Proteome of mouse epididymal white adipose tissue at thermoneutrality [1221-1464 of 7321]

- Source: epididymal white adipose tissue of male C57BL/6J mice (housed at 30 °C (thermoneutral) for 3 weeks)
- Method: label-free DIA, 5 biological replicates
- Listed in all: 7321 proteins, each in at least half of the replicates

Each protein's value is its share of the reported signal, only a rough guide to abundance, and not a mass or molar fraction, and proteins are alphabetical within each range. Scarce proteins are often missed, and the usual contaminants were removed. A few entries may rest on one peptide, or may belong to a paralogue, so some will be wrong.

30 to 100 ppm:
Aars1; Abca17; Acad10; Acsf2; Acy3; Ahcyl2/Ahcyl1; Ahsa1; Aifm1; Akr1b7/Akr1b8; Akr1b8; Akr1c13; Akr1c6/Akr1c18; Ank1; Anpep; Ap2a2; Apeh; Apip; Apool; Arg1.
Arl8b; Asah1; Atp5pf; Bckdhb; Bcl2l13; Bhmt; Bin1; Bola1; C4b; Camk2a/Camk2b/Camk2d/…; Caprin1; Cast; Cbr2; Ccdc90b; Cd151; Cd200; Cd300lg; Cds2; Cenpv.
Ces2e/Ces2c; Clec3b; Cnn1; Cnn3; Coasy; Col3a1; Copg2/Copg1; Cops4; Coq9; Cpne3; Crk; Cryl1; Ctnna1; Ctnnd1; Cuta; Cyp4b1; Cyrib; Dctn1; Ddx1.
Dgat1; Dnm1l; Dnm3; Dpp4; Dpyd; Dusp3; Eci2; Ecm1; Efemp1; Ehd4/Ehd3/Ehd1; Eif3b; Eif3f; Eif3i; Eif3l; Eloc; Entpd1; Epb41/Epb41l1; Ergic1; Esyt2.
F12; Fabp3; Fahd2a; Fbll1; Fbp1; Fcgrt; Fitm2; Flot1; Flot2; Fmo5; Fmod; Fscn1; Fubp1; Fxyd1; G3bp2/G3bp1; Gbp2; Gcc1; Gcdh; Gna13.
Gns; Gorasp2; Grpel1; Gss; Gstk1; Gstt3; H2-Aa; Hars1; Hdlbp; Hexa; Hmgb2/Hmgb1; Hmgcl; Hnmt; Hpcal1; Hspb8; Ibtk; Ifitm2/Ifitm3; Ipo5; Lactb2.
Letm1; Lman1; Lrrc59; Lxn; Lyz2/Lyz1; Macrod1; Manf; Maoa; Map1lc3a/Map1lc3b; Mapk3; Mapre1; Mapre3; Mat2b; Mbnl2/Mbnl1; Mlec; Msln; Mtpn; Mup1/Mup2; Mup17/Mup1/Mup2.
Mydgf; Ndufb2; Ndufb8; Ndufs7; Nexn; Niban1; Nomo1; Nono; Nsf; Nucb1; Oplah; Ostf1; Oxsr1; P01631 (Ig kappa chain V-II region 26-10); P01723 (Ig lambda-1 chain V region); P01878 (Ig alpha chain C region); Pacsin2; Paics; Pak2.
Pald1; Palm; Pcbd1; Pck2/Pck1; Pdcd6; Pdhx; Pfkl; Plcd1; Plec; Plpbp; Pmm2; Ppm1a; Ppp1r2; Ppp1r7; Ppp2r2a/Ppp2r2c; Prkacb; Prps1; Psmb9; Psmc2.
Psmd1; Psmd4; Psmd6; Psmd9; Ptgr2; Ptpn12; Ptpn6; Ptpn9; Ptprb/Ptbp1/Ptbp3; Pura; Pycr3; Qki; Rab35; Rab3d/Rap1a/Rap1b; Rcn3; Retsat; Rft1; Rheb; Rhog.
Rmdn1; Rpl13a; Rpl35a; Rpl36; Rpl8; Rps10; Rps6ka1/Rps6ka3; Rps6ka3; Rrbp1; RTRAF; Sacm1l; Sars1; Sec13; Sec22b; Sec23a; Septin6; Septin8; Serping1; Sgcb.
Sgce; Sh3glb1; Slc2a4; Snd1; Snu13; Snx12; Srsf7; Stat1; Stt3a/Stt3b; Stt3b; Sub1; Tgfbi; Timm13; Timm50; Tln2; Tmem120a; Tmem14c; Tmod3; Tmx3.
Tollip; Trim28; Trio; Trmt112; Tsn; Twf1; Txndc12; Txnrd1; Ube2d3; Ube2i; Ube2m; Ugt2b17/Ugt1a9/Ugt1a1/…; Uso1; Usp9x; Vps4b/Vps4a; Wars1.